# Homo sapiens Transmembrane protein 198 (TMEM198)

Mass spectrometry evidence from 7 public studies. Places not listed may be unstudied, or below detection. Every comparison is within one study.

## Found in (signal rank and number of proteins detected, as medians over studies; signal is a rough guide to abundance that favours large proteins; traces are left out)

• urinary bladder  #58 of 4600 (1 study)
• sputum  #1100 of 2000 (1 study)
• Huh7 cells  #7000 of 11000 (1 study)

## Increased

• blood plasma of children; MIS-C fully recovered vs MIS-C acute stage: 1.7× (n=8)
• human hiPSC-derived Ngn2-induced neurons vs human hiPSCs; Ngn2-induced neurons (18 days) vs hiPSCs: 10× (n=2)
• human KOLF2.1J iPSCs differentiated into neurons in culture; day 7 of neuronal differentiation vs undifferentiated iPSCs: 6.4× (n=5)
• human KOLF2.1J iPSCs differentiated into neurons in culture; day 10 of neuronal differentiation vs undifferentiated iPSCs: 11× (n=5)
• human KOLF2.1J iPSCs differentiated into neurons in culture; day 14 of neuronal differentiation vs undifferentiated iPSCs: 15× (n=5)
• human KOLF2.1J iPSCs differentiated into neurons in culture; day 21 of neuronal differentiation vs undifferentiated iPSCs: 17× (n=5)
• human KOLF2.1J iPSCs differentiated into neurons in culture; day 28 of neuronal differentiation vs undifferentiated iPSCs: 15× (n=5)

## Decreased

• extracellular vesicles from human HEK-293T cells; TSPAN2 overexpression vs CD63 overexpression: 1.7× (n=3)